Mus musculus Kif27 (Kinesin-like protein KIF27) [Q7M6Z4]

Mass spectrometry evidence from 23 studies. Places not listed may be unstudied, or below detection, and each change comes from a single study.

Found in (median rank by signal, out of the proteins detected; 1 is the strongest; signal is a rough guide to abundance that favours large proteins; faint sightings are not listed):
- testis — no. 1600 of 5500 (6 studies, 1300 to 4200)
- fetal liver HSPCs — no. 1400 of 3800 (1 study)
- round spermatids — no. 2000 of 6100 (2 studies, 1500 to 2500)
- Hoxb8-FL cells — no. 1400 of 2600 (1 study)
- marginal zone B cells — no. 1900 of 4900 (1 study)
- splenic marginal zone B cells — no. 1900 of 4900 (1 study)
- cortical GFP-negative cells — no. 2000 of 4700 (1 study)
- right atrium — no. 2200 of 5500 (1 study)
- microglia — no. 3200 of 7800 (2 studies, 2400 to 4100)
- LM3 cells — no. 3400 of 5800 (1 study)
- left atrium — no. 3400 of 5500 (1 study)
- spermatocytes — no. 3900 of 7000 (1 study)
- striatum — no. 4300 of 7800 (1 study)
- spermatogonia — no. 4200 of 7300 (1 study)

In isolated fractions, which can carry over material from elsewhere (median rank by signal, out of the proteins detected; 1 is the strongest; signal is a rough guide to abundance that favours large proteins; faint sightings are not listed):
- striatum synaptosomes, synaptosomes — no. 760 of 2500 (1 study)
- J774 macrophages, light membranes — no. 850 of 3100 (1 study)

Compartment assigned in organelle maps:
- nucleus (UniProt gives cytoplasm and cytoskeleton) — liver

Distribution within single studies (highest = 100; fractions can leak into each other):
- fractions of neural stem cells: nucleus 100, cytosol 39, whole 23

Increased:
- round spermatids vs late diplotene spermatocytes [sorted male germ cells from mouse testis]: 1.8x (n=3)
- zygotene vs leptotene spermatocytes [sorted male germ cells from mouse testis]: 1.6x (n=3)

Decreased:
- bleomycin vs saline, in Vcan heterozygous mice [lung tissue of mice]: 2.1x (n=3)
- NHWD870 (4 mg/kg, 3 weeks) vs untreated [testis of six-week-old male C57 mice]: 1.4x (n=3)

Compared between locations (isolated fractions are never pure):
- nucleus vs whole cell input [mouse neural stem cells]: 4.5x higher (n=4)